Gallus gallus BRD2 (Uncharacterized protein)

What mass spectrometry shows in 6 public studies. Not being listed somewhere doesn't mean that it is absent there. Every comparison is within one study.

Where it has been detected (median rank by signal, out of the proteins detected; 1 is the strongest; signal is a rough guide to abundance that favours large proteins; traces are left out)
* bursa of Fabricius (Gallus gallus with Reticuloendotheliosis virus)  no. 1700 of 5600 (1 study)
* midbrain  no. 2100 of 5800 (1 study)
* DT40 cells  no. 2400 of 5100 (2 studies, 2000 to 2800)
* brain  no. 2700 of 6300 (1 study)
* chondrogenic micromass culture  no. 4100 of 5900 (1 study)

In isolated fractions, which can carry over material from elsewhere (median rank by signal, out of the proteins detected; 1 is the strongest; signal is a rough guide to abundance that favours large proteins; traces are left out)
* DT40 cells, chromatin  no. 220 of 4200 (1 study)

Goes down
* day 15 vs day 1 of chondrogenic culture — chondrogenic micromass cultures from chicken embryonic limb bud chondroprogenitor cells — 1.8-fold (n=3)
* day 6 vs day 1 of chondrogenic culture — chondrogenic micromass cultures from chicken embryonic limb bud chondroprogenitor cells — 2.3-fold (n=3)